Glycine max LOC100785671 26S proteasome non-ATPase regulatory subunit 5 [I1KDR0]

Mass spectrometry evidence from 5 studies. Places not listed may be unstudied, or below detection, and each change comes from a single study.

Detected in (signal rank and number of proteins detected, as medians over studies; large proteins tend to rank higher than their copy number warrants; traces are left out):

alternative protein food [rank 360 of 4300 (1 study)]
miso (microbial community with Glycine max) [rank 210 of 1200 (1 study)]
radicle [rank 360 of 3100 (1 study)]
tofu [rank 260 of 1300 (1 study)]
seed [rank 500 of 3500 (1 study)]
tempeh (microbial community with Glycine max) [rank 480 of 1100 (1 study)]
root [rank 1200 of 5500 (1 study)]

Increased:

flooding (2 days) vs non-flooded, in wild type, in roots including hypocotyl of 4-day-old soybean seedlings, cultivar Enrei: 2-fold (n=3)
flooding (2 days) vs non-flooded, in mutant line, in roots including hypocotyl of 4-day-old soybean seedlings, flooding-tolerant mutant line: 1.7-fold (n=3)